Title: Chlorocebus sabaeus MLEC (Malectin)

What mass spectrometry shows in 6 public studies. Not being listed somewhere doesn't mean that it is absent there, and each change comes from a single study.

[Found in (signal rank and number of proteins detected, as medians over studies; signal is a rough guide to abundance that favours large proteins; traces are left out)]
COS-7 cells — no. 480 of 7900 (1 study)
Vero E6 cells (Chlorocebus sabaeus with Severe acute respiratory syndrome coronavirus 2) — no. 1100 of 4300 (5 studies, 360 to 1300)
Vero E6 cells — no. 1200 of 5100 (2 studies, 980 to 1400)